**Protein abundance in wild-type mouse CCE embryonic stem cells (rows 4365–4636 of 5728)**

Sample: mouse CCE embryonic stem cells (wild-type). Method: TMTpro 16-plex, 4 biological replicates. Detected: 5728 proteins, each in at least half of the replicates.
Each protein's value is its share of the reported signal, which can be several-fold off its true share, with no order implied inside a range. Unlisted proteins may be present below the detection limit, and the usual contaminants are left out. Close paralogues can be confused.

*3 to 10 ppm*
Abcb10
Abhd12
Acbd5
Acsf3
Acsl4
Adam23
Agap1
Akap8l
Akap9
Alg9
Alkbh3
Ankrd11
Apaf1
Apba3
Aplp2
Arfrp1
Arhgap8
Arhgef6
Arid3a
Arl6
Asxl1
Atg5
Atp11a
Atp6v0a2
Bard1
Bcap29
Becn1
Bicd1
Birc5
Bles03
Bloc1s4
Brd9
Brdt
Btrc
Cacul1
Camk2g
Cblb
Ccdc90b
Cdca5
Cdh3
Cdin1
Cebpz
Cep131
Cep250
Cep72
Cfap418
Chd2
Chrac1
Churc1
Clip1
Cluap1
Cmtm4
Coasy
Coro2b
Cpa4
Cstb
Cux1
Cwf19l2
Ddx59
Dennd10
Depdc5
Dgkq
Dnajc5
Dnttip1
Dock11
Dpcd
Dpm3
Dusp6
Dysf
Eapp
Epb41l4a
Epb41l5
Ero1b
Etv5
Evi5
Evl
Exo1
Ext2
Faap100
Fads2
Fam210a
Fastkd5
Fhip2a
Flot1
Fntb
Foxk2
Gabpb1
Galnt7
Gcfc2
Gcsh
Ggh
Ggps1
Gja1
Gjb3
Gli2
Glipr2
Grb10
Gripap1
Gsdmd
Gse1
Gtf2a2
Gtf2h2
Hexa
Hif1an
Hint2
Hmg20b
Hsf2
Ifrd1
Ikbkg
Incenp
Inf2
Itfg2
Jtb
Kansl3
Kbtbd4
Khnyn
Kif3a
Klhl20
Krit1
Lamb2
Lcmt2
Lin7c
Lrr1
Lrrc1
Lrrc42
Mapkap1
Mcrs1
Meaf6
Mgat1
Mgmt
Mif4gd
Mllt10
Mphosph10
Mrm2
Mrm3
Mrpl32
Mrps7
Msrb2
Nanog
Naprt
Narf
Nbn
Ncoa2
Ndel1
Nepro
Net1
Nip7
Nkapl
Nme6
Nova2
Npc2
Nr2c2ap
Nrm
Nsa2
Nt5c3a
Orc3
Ormdl3
Osbpl2
Otulin
P33monox
Pank1
Parp9
Pdcd2l
Pdss1
Peak1
Peg3
Pex13
Phactr4
Phf6
Pias1
Pigu
Pithd1
Pkd2
Pkp2
Plekha1
Pms2
Pnpla6
Polrmt
Pou2f3
Ppfibp2
Ppip5k2
Ppp1r12c
Prcp
Prepl
Prkaa2
Psrc1
Ptprk
R3hcc1l
Rad1
Rad17
Rc3h1
Rcn3
Recql5
Rell1
Rest
Rexo4
Ripk2
Rnf14
Rnf220
Rnf31
Rundc1
Saraf
Scamp2
Scnm1
Scrn3
Septin10
Setd6
Sh2b1
Sh3bp1
Shfl
Sidt2
Slc30a7
Slc7a6
Spag1
Spg21
Spindoc
Sqstm1
Ssna1
Stag3
Steap1
Steap2
Strn
Stx7
Sufu
Syce1
Szt2
Taf8
Tbc1d10b
Tdrp
Tenm4
Terf1
Tfpt
Timmdc1
Tm7sf2
Tm7sf3
Tmem165
Tmem259
Tmem9
Togaram1
Top3a
Tradd
Trappc2l
Trip6
Trmo
Trub2
Tsen54
Tubgcp3
Tyw3
Ufsp2
Uqcr10
Usf1
Usp54
Utp3
Vangl1
Vangl2
Vars2
Vma12
Vps28
Wdr73
Wdr76
Wdr83
Wdr89
Xiap
Xxylt1
Ypel5
Zc3h12a
Zc3h13
Zfand5
Zfyve19
Znf318
Znhit2
Znrf2